# Brain enriched myelin associated protein 1 (BCAS1), Macaca fascicularis [A0A2K5TSJ0]

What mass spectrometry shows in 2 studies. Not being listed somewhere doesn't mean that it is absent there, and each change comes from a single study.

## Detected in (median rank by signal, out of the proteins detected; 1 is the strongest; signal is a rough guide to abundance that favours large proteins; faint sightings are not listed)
- spinal cord [rank 2200 of 5200 (1 study)]
- cerebral cortex [rank 3000 of 5300 (1 study)]

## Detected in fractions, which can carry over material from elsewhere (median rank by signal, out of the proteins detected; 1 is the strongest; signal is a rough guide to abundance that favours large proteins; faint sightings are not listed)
- cerebral cortex, synaptosomes [rank 960 of 7900 (1 study)]